Title: Mus musculus Dedicator of cytokinesis protein 11 (Dock11) [A2AF47]

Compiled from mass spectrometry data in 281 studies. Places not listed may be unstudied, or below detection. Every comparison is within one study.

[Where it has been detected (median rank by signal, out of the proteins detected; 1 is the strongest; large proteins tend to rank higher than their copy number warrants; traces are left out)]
lymph node T cells | no. 360 of 7000 (1 study)
activated CD4+ T cells | no. 360 of 4600 (2 studies, 350 to 360)
B16-F10 cells | no. 490 of 7400 (1 study)
embryo head | no. 500 of 7400 (1 study)
B cells | no. 560 of 6000 (3 studies, 140 to 570)
Th2 cells | no. 670 of 7200 (2 studies, 300 to 1000)
bone marrow neutrophils | no. 510 of 4000 (3 studies, 380 to 1300)
naive CD8+ T cells | no. 560 of 4700 (2 studies, 550 to 560)
γδT17 cells | no. 630 of 6100 (1 study)
naive CD4+ T cells | no. 510 of 3500 (4 studies, 380 to 1300)
spleen B cells | no. 700 of 5900 (2 studies, 590 to 810)
blood basophils | no. 560 of 3700 (1 study)
lung neutrophils | no. 600 of 4000 (2 studies, 420 to 780)
lung fibroblasts | no. 870 of 7100 (1 study)
activated B cells | no. 940 of 7800 (2 studies, 830 to 1100)
alveolar macrophages | no. 680 of 4000 (1 study)
activated splenocytes | no. 800 of 5000 (1 study)
T cells | no. 860 of 5100 (4 studies, 380 to 2500)
peritoneal mast cells | no. 830 of 4700 (1 study)
dorsal root ganglion | no. 1100 of 7900 (3 studies, 440 to 2000)
preosteoclasts | no. 940 of 5600 (1 study)
Th17 cells | no. 890 of 4600 (2 studies, 220 to 1600)
MutuDC cells | no. 1100 of 6400 (1 study)
MIN6 cells | no. 1100 of 5600 (2 studies, 780 to 1400)
AML cells | no. 1100 of 5600 (1 study)
primary neurons | no. 1400 of 9200 (1 study)
CD4+ T cells | no. 1200 of 6600 (8 studies, middle half 960 to 1900)
blood progenitor cells | no. 1400 of 8300 (1 study)
N9 microglia | no. 1200 of 6300 (1 study)
spermatocytes | no. 1300 of 7000 (1 study)
cortical GFP-negative cells | no. 1000 of 3900 (2 studies, 420 to 1600)
T-cell blasts | no. 1100 of 4100 (1 study)
cortical astrocytes | no. 1400 of 6500 (1 study)
cytotoxic T cells | no. 1400 of 6600 (5 studies, 1200 to 1600)
Hoxb8-FL cells | no. 890 of 2600 (1 study)
bone marrow pro/pre-B cells | no. 1100 of 4200 (1 study)
pericytes | no. 1300 of 5000 (1 study)
blood myeloid cells | no. 1400 of 6000 (1 study)
bone marrow monocytes | no. 1200 of 4100 (1 study)
mast cells | no. 1600 of 6600 (1 study)
embryo | no. 1500 of 5700 (1 study)
peritoneal exudate cells | no. 1400 of 4700 (1 study)
spinal cord macrophages | no. 2000 of 8400 (1 study)
CD8+ T cells | no. 1800 of 6700 (12 studies, middle half 1000 to 2000)
bone marrow-derived macrophages | no. 1700 of 6100 (9 studies, middle half 1500 to 2300)
neocortex | no. 1600 of 5100 (1 study)
somites | no. 1900 of 7500 (1 study)
tail tendon | no. 1100 of 2300 (1 study)
spleen | no. 1700 of 6100 (9 studies, middle half 1300 to 1800)
natural killer cells | no. 1500 of 4600 (2 studies, 610 to 2400)
lung tumor | no. 1500 of 4400 (1 study)
glomeruli | no. 2300 of 9700 (1 study)
anterior presomitic mesoderm | no. 2000 of 7500 (1 study)
preMegE bone marrow progenitors | no. 1500 of 4200 (1 study)
bone marrow inflammatory monocytes | no. 1900 of 6700 (1 study)
Hoxb8-derived macrophages | no. 1700 of 5100 (2 studies, 980 to 2500)
saliva | no. 1300 of 2700 (1 study)
hematopoietic progenitor cells | no. 2000 of 6600 (1 study)
dorsal root ganglion macrophages | no. 1100 of 1900 (1 study)
posterior presomitic mesoderm | no. 2300 of 7400 (1 study)
skin fibroblasts | no. 1900 of 5400 (1 study)
Hoxb8-derived neutrophils | no. 1700 of 3900 (1 study)
neuroblastoma tumor | no. 2400 of 8200 (2 studies, 2100 to 2800)
thymus | no. 2400 of 7800 (3 studies, 2000 to 2500)
spermatogonia | no. 2100 of 5900 (2 studies, 1400 to 2800)
intestinal organoids | no. 1900 of 4600 (1 study)
head | no. 2200 of 5800 (1 study)
back skin dermis | no. 1200 of 1900 (1 study)
bone marrow | no. 1900 of 4400 (4 studies, 1600 to 2600)
NSC-34 cells | no. 2300 of 6300 (1 study)
ear dermis | no. 1300 of 2000 (1 study)
colon epithelial cells | no. 2300 of 6200 (2 studies, 1800 to 2900)
gonadal white adipocytes | no. 2600 of 7600 (1 study)
podocytes | no. 1800 of 3500 (1 study)
fibroblasts | no. 2400 of 6400 (2 studies, 2300 to 2500)
spleen T cells | no. 1800 of 3300 (1 study)
cortical neurons (Mus musculus with West Nile virus) | no. 2100 of 4800 (1 study)
synovial fluid | no. 1400 of 2000 (1 study)
KP-1 cells | no. 1900 of 3600 (1 study)
small intestine epithelium | no. 2200 of 4900 (1 study)
inhibitory forebrain neurons | no. 1900 of 3800 (1 study)
gastruloids | no. 2400 of 5500 (1 study)
mini-oocytes | no. 2500 of 6000 (1 study)
activated T cells | no. 1600 of 2300 (1 study)
sciatic nerve | no. 2400 of 5500 (2 studies, 1800 to 3100)
calvaria | no. 2200 of 4600 (1 study)
preCFU-E bone marrow progenitors | no. 2200 of 4400 (1 study)
Hoxb8 progenitor cells | no. 2300 of 4800 (1 study)
embryonic fibroblasts | no. 2700 of 6400 (16 studies, middle half 2300 to 3400)
mesangial cells | no. 2000 of 3500 (1 study)
retinal progenitor cells | no. 2300 of 4700 (1 study)
IMG microglial cells | no. 3000 of 7700 (2 studies, 2900 to 3100)
subcutaneous adipose tissue | no. 3200 of 8700 (1 study)
leukemia stem cells | no. 2700 of 6100 (2 studies, 2100 to 3300)
cortical neurons | no. 2800 of 6500 (4 studies, 1200 to 4100)
pre-B cells | no. 2000 of 3100 (1 study)
marginal zone B cells | no. 2500 of 4900 (1 study)
splenic marginal zone B cells | no. 2500 of 4900 (1 study)
forearm bone | no. 2800 of 6400 (1 study)
microglia | no. 2900 of 6300 (7 studies, 1400 to 4100)
KPK cells | no. 2200 of 3700 (1 study)
Ba/F3 cells | no. 2700 of 5300 (2 studies, 2000 to 3300)
splenic red pulp macrophages | no. 3000 of 6400 (1 study)
macrophages | no. 2800 of 5500 (2 studies, 2700 to 2900)
iKras PDAC cells | no. 2700 of 5100 (1 study)
visceral adipose tissue | no. 3500 of 8700 (1 study)
peritoneal macrophages | no. 3100 of 6800 (1 study)
femur | no. 3000 of 6200 (1 study)
RAW264.7 cells | no. 2800 of 5500 (2 studies, 2600 to 3000)
striatum | no. 3300 of 7700 (2 studies, 2300 to 4300)
C2C12 cells | no. 3000 of 6100 (2 studies, 2800 to 3100)
pelvis | no. 3000 of 6100 (1 study)
BV-2 cells | no. 3100 of 6200 (3 studies, 2400 to 4400)
pancreatic islets | no. 3600 of 8400 (3 studies, 3300 to 4000)
GT1-7 cells | no. 2500 of 3700 (1 study)
cardiac outflow tract | no. 3200 of 6200 (1 study)
diaphragm | no. 3200 of 6100 (1 study)
nucleus pulposus | no. 2700 of 4300 (1 study)
cultured microglia | no. 3500 of 7000 (1 study)
BMA3.1A7 cells | no. 3100 of 5500 (1 study)
immortalized bone marrow-derived macrophages | no. 3000 of 5100 (3 studies, 2800 to 3300)
MEF cells | no. 3000 of 5100 (1 study)
CLU177 cells | no. 2700 of 4100 (1 study)
cancer-associated fibroblasts | no. 3200 of 5500 (1 study)
NIH-3T3 cells | no. 3400 of 6200 (4 studies, 2100 to 4400)
pancreatic cancer cells | no. 3600 of 7100 (1 study)
embryonic stem cells | no. 3700 of 7200 (6 studies, 3200 to 4600)
nucleus accumbens | no. 3200 of 5400 (1 study)
epididymal white adipose tissue | no. 3000 of 4600 (2 studies, 2900 to 3100)
brain | no. 3900 of 7600 (7 studies, 2600 to 5200)
liver-recruited macrophages | no. 3000 of 4600 (1 study)
cultured hippocampal neurons | no. 3000 of 4400 (1 study)
hippocampus | no. 3700 of 6600 (8 studies, middle half 2700 to 4200)
spinal cord neural stem cells | no. 3400 of 5400 (1 study)
thalamus | no. 4400 of 8800 (1 study)
subcutaneous white adipose tissue | no. 3700 of 5900 (2 studies, 3400 to 4000)
gonadal adipose tissue | no. 3900 of 6400 (1 study)
liver | no. 3800 of 6000 (5 studies, 2400 to 5300)
thoracic aorta | no. 4400 of 7900 (1 study)
cerebellum | no. 4000 of 6600 (3 studies, 2200 to 4000)
small cell lung cancer cells | no. 3800 of 5700 (1 study)
heart left ventricle | no. 3600 of 5100 (1 study)
kidney glomerulus | no. 4700 of 8800 (1 study)
hippocampal neurons | no. 4300 of 7300 (2 studies, 4100 to 4500)
small intestine | no. 4000 of 6000 (2 studies, 3600 to 4400)
ileum | no. 4000 of 6100 (1 study)
kidney | no. 4800 of 8700 (2 studies, 4300 to 5200)
brown adipose tissue | no. 4100 of 6300 (2 studies, 2900 to 5300)
lung | no. 4700 of 7900 (4 studies, 2600 to 6000)
forebrain | no. 4800 of 7600 (1 study)
testis | no. 5400 of 8900 (2 studies, 4800 to 6000)
mammary xenograft tumor (Homo sapiens with Mus musculus) | no. 5300 of 8300 (1 study)
stomach | no. 5300 of 7700 (2 studies, 4800 to 5700)
colon | no. 6000 of 8800 (3 studies, 5200 to 6800)

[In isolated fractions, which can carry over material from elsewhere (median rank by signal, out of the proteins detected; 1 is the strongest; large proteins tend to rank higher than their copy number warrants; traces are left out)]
splenic dendritic cells, plasma membrane | no. 55 of 1400 (1 study)
T-cell blasts, T-cell immunological synaptosomes | no. 200 of 3300 (1 study)
brain, myelin | no. 200 of 1600 (1 study)
cytotoxic T cells, extracellular vesicles | no. 180 of 1100 (2 studies, 160 to 200)
embryonic fibroblasts, chromatin gradient fraction 2 | no. 290 of 1900 (1 study)
T-cell blasts, exosomes | no. 470 of 3100 (1 study)
SCLC cells, extracellular vesicles | no. 420 of 2300 (1 study)
spleen, integral membranes | no. 460 of 2200 (1 study)
J774 macrophages, light membranes | no. 640 of 3100 (1 study)
bone marrow, cytoplasm | no. 1200 of 7300 (1 study)
spinal cord, insoluble fraction | no. 1100 of 3800 (1 study)
bone marrow, membranes | no. 1700 of 8500 (1 study)

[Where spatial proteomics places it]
plasma membrane | E14TG2a cells

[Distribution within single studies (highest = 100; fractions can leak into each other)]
spleen 100, thymus 22
brain 100, kidney 45, liver 43
bone marrow 100, spleen 73, subcutaneous white adipose tissue 70, small intestine 58, down to large intestine 25
sciatic nerve 100, dorsal root ganglion 81, paw skin 49, dorsal spinal cord 27
fractions of neural stem cells: nucleus 100, whole 38, cytosol 24

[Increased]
2i + LIF medium vs serum + LIF medium — 46C mouse embryonic stem cells — 1.6x (n=2)
Lsd1 knockout vs wild type — mouse CCE embryonic stem cells — 1.3x (n=4)
72 h vs 0 h — mouse embryonic stem cell-derived gastruloids — quantified only in 72 h (n=3)
96 h vs 0 h — mouse embryonic stem cell-derived gastruloids — quantified only in 96 h (n=3)
120 h vs 0 h — mouse embryonic stem cell-derived gastruloids — quantified only in 120 h (n=3)
day 4 neutrophils vs day 0 progenitors, control cells — neutrophils differentiated from mouse Hoxb8 cells for 4 days vs mouse Hoxb8 cell-derived progenitors, before differentiation — 1.8x (n=3)
wild-type Citrobacter rodentium infection vs uninfected — intestinal epithelial cells isolated from the colon of mice — 1.3x (n=2)
ethanol vs untreated, in wild-type cells — mouse kidney medullary (KM) cells — quantified only in WT EtOH (n=3)
ethanol vs untreated, in Bbs4 knockout cells — mouse kidney medullary (KM) cells — quantified only in Bbs4 KO EtOH (n=3)
Slc33a1 knockout with empty vector vs Slc33a1 cDNA add-back — Slc33a1 knockout KPK mouse lung cancer cells — 1.4x (n=3)
CDAHFD vs regular chow — liver of mice — 1.8x (n=6)
CCl4 vs olive oil control — liver of male C57BL/6 mice — 1.5x (n=3)
4F mini-oocytes (day 21) vs in vivo fully grown oocytes — oocyte-like cells (mini-oocytes) induced in culture from mouse embryonic stem cells vs fully grown oocytes collected from ovaries of mice — 4.2x (n=3)
8F mini-oocytes (day 21) vs in vivo fully grown oocytes — oocyte-like cells (mini-oocytes) induced in culture from mouse embryonic stem cells vs fully grown oocytes collected from ovaries of mice — 2.2x (n=3)
cerulein-induced acute pancreatitis vs sham — pancreas of mice — 2x (n=6)
Ube2h conditional knockout (Vav1-Cre) vs wild type — sorted blood reticulocytes of mice — 2.2x (n=3)
Maea conditional knockout (Vav1-Cre) vs wild type — sorted blood reticulocytes of mice — 2.9x (n=2)
Pkp2 conditional knockout vs control — right ventricle of mice — 1.4x (n=5)
4 weeks vs 1 week of age — spleen of C57BL/6J mice — 2.3x (n=10)

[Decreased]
LPS + IL-4 stimulation vs naive — primary B cells from mouse lymph nodes, activated in culture — 2.2x (n=3)
activated vs naive — primary B cells from mouse lymph nodes — 2.3x (n=3)
LPS and IL-4 (24 h) vs naive — CD19+ B cells sorted from lymph nodes of adult C57BL/6 mice — 1.7x (n=3)
anti-CD40 + IL-4 (40 h) vs naive — B cells purified from lymph nodes of adult C57BL/6 mice — 2.2x (n=3)
anti-IgM (40 h) vs naive — B cells purified from lymph nodes of adult C57BL/6 mice — 1.7x (n=3)
anti-IgM + anti-CD40 (40 h) vs naive — B cells purified from lymph nodes of adult C57BL/6 mice — 2.4x (n=3)
anti-IgM + anti-CD40 + IL-4 (40 h) vs naive — B cells purified from lymph nodes of adult C57BL/6 mice — 2.9x (n=3)
anti-IgM + IL-4 (40 h) vs naive — B cells purified from lymph nodes of adult C57BL/6 mice — 2.8x (n=3)
4 weeks vs 1 week of age — brain of C57BL/6J mice — 1.7x (n=9)
CD3/CD28 activation for 24 h vs non-stimulated, empty vector — primary CD4+ T cells from mice transduced with an empty vector — 1.5x (n=4)
CD3/CD28 activation for 48 h vs non-stimulated, empty vector — primary CD4+ T cells from mice transduced with an empty vector — 1.9x (n=4)
CD3/CD28 stimulation for 48 h vs not stimulated, Foxk1 knockout — CD8+ T cells from wild-type mice — 2x (n=4)
C. rodentium-attached vs non-attached cells, wild-type infection at 6 dpi — EpCAM+ colonic epithelial cells sorted from distal colon of C57BL/6 mice — 1.7x (n=3)
CYLD-deficient vs wild-type, day 3 of reprogramming — mouse embryonic fibroblasts and early iPSC colonies during reprogramming with Yamanaka factors — 1.7x (n=3)
CYLD-deficient vs wild-type, day 4 of reprogramming — mouse embryonic fibroblasts and early iPSC colonies during reprogramming with Yamanaka factors — 2.4x (n=3)
48 h vs 0 h — mouse embryonic stem cell-derived gastruloids — 1.7x (n=3)
differentiated enterocyte-like state (Wnt inhibition with IWP-2) vs crypt-like state (Wnt stimulation with CHIR99021) — mini-gut organoids grown from mouse Lgr5+ intestinal stem cells in Matrigel — 4.4x (n=3)
differentiated (Wnt inhibition, IWP-2) vs crypt-like (Wnt stimulation, CHIR99021) — mini-gut organoids grown in Matrigel from mouse Lgr5+ intestinal stem cells — 4.4x (n=3)
Foxn1 overexpression vs GFP control, both in hypoxia — cultured mouse keratinocytes co-cultured with dermal fibroblasts — 1.9x
cisplatin-treated alveolar lesions vs vehicle-treated central lesions — microdissected small cell lung cancer tumor areas from formalin-fixed lungs of RPF genetically engineered mice — 7.1x (n=3)
Ndufs4 knockout vs non-targeting control — allograft tumors of mouse melanoma cells grown in C57BL/6 mice — 1.8x (n=4)
24 h activation with anti-CD3/CD28 vs resting, young mice — naive CD4+ T cells purified from spleens of mice — 1.6x (n=3)
postnatal day 15 vs day 10 — oocytes isolated from mouse ovaries — 2.3x (n=6)

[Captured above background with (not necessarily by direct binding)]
Advillin-Cre TurboID vs Cre-negative control, both given biotin water — streptavidin pull-downs from plantar paw skin of adult mice fed biotin water — quantified only in TurboID peripheral terminals (n=9)

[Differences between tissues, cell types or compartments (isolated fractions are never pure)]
GFP-positive interneurons vs GFP-negative cells, both from sham mice — Mus musculus — 2.5x lower (n=6)
dorsal spinal cord vs dorsal root ganglia — Mus musculus — 2.9x lower (n=6)
BFP-positive vs reporter-negative cells — FACS-sorted cells from mouse embryonic stem cell-derived gastruloids — 1.5x lower (n=3)
GFP-positive vs reporter-negative cells — FACS-sorted cells from mouse embryonic stem cell-derived gastruloids — 1.8x higher (n=3)
RFP-positive vs reporter-negative cells — FACS-sorted cells from mouse embryonic stem cell-derived gastruloids — 1.7x higher (n=3)
kidney vs brain — Mus musculus — 2.2x lower (n=2)
liver vs brain — Mus musculus — 2.3x lower (n=2)
nucleus vs whole cell input — mouse neural stem cells — 2.6x higher (n=4)
nucleus vs cytosol — mouse neural stem cells — 4.2x higher (n=4)
sorted mast cells vs total peritoneal exudate cells — Mus musculus — 2.2x higher (n=6)
pDC vs cDC2 — Mus musculus — 1.6x lower (n=4)
preCFU-E vs preMegE, both wild type — Mus musculus — 2.1x lower (n=3)
TIS vs parental cell lysate — Mus musculus T-cell blasts — 15x higher (n=3)
exosomes vs parental cell lysate — Mus musculus T-cell blasts — 7.3x higher (n=3)
TIS vs parental cell lysate — Mus musculus T-cell blasts — 18x higher (n=3)
exosomes vs parental cell lysate — Mus musculus T-cell blasts — 4x higher (n=3)
thymus vs spleen — Mus musculus — 5.1x lower (n=3)

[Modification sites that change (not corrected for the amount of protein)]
S1240 phosphorylation (A2AF47): TNF vs untreated, both unstimulated — mouse 3T3-L1 adipocytes differentiated in culture — 1.8x lower (n=4)
S1266 phosphorylation (A2AF47): TNF vs untreated, both insulin-stimulated — mouse 3T3-L1 adipocytes differentiated in culture — 2.5x lower (n=4)
S1267 phosphorylation (A2AF47): insulin (100 nM, 10 min) vs no insulin, in control cells — mouse 3T3-L1 adipocytes differentiated in culture — 27x higher (n=6)
S1267 phosphorylation (A2AF47): insulin (100 nM, 10 min) vs no insulin, in dexamethasone-treated cells — mouse 3T3-L1 adipocytes differentiated in culture — quantified only in dex insulin (n=4)
S1267 phosphorylation (A2AF47): chronic insulin vs untreated, both insulin-stimulated — mouse 3T3-L1 adipocytes differentiated in culture — 6.5x lower (n=4)
S1267 phosphorylation (A2AF47): dexamethasone vs untreated, both insulin-stimulated — mouse 3T3-L1 adipocytes differentiated in culture — 19x lower (n=4)
S1350 phosphorylation (A2AF47): insulin (100 nM, 10 min) vs no insulin, in control cells — mouse 3T3-L1 adipocytes differentiated in culture — quantified only in control insulin (n=6)
S157 phosphorylation (A2AF47): JAK2 V617F vs wild-type JAK2, both untreated — mouse Ba/F3 pro-B cells expressing JAK2 — quantified only in WT untreated (n=4)
S157 phosphorylation (A2AF47): EPO vs untreated, wild-type JAK2 — mouse Ba/F3 pro-B cells expressing JAK2 — quantified only in WT untreated (n=4)
S158 phosphorylation (A2AF47): dexamethasone vs untreated, both insulin-stimulated — mouse 3T3-L1 adipocytes differentiated in culture — 3.5x lower (n=4)
S158 phosphorylation (A2AF47): TNF vs untreated, both insulin-stimulated — mouse 3T3-L1 adipocytes differentiated in culture — 1.9x lower (n=4)
S158 phosphorylation (A2AF47): dexamethasone vs untreated, both unstimulated — mouse 3T3-L1 adipocytes differentiated in culture — 8.6x lower (n=4)
S158 phosphorylation (A2AF47): TNF vs untreated, both unstimulated — mouse 3T3-L1 adipocytes differentiated in culture — 2.8x lower (n=4)
S797 phosphorylation (A2AF47): MEK inhibitor vs DMSO — mouse Ba/F3 pro-B cells expressing JAK2 V617F — 2.1x higher (n=4)
S797 phosphorylation (A2AF47): norepinephrine (30 min) vs untreated — isolated pancreatic islets of mice — 1.3x lower (n=3)
T1352 phosphorylation (A2AF47): insulin (100 nM, 10 min) vs no insulin, in control cells — mouse 3T3-L1 adipocytes differentiated in culture — 2.1x lower (n=6)
T1352 phosphorylation (A2AF47): dexamethasone vs untreated, both insulin-stimulated — mouse 3T3-L1 adipocytes differentiated in culture — 10x lower (n=4)
T1352 phosphorylation (A2AF47): TNF vs untreated, both unstimulated — mouse 3T3-L1 adipocytes differentiated in culture — 3.3x lower (n=4)
Y1103 phosphotyrosine (A2AF47): Fgfr2 lacking exon 18 vs full-length Fgfr2 — mouse NMuMG mammary epithelial cells stably expressing the indicated construct — 2.6x higher (n=3)
Y57 phosphotyrosine (A2AF47): Fgfr2 lacking exon 18 vs full-length Fgfr2 — mouse NMuMG mammary epithelial cells stably expressing the indicated construct — 1.9x higher (n=3)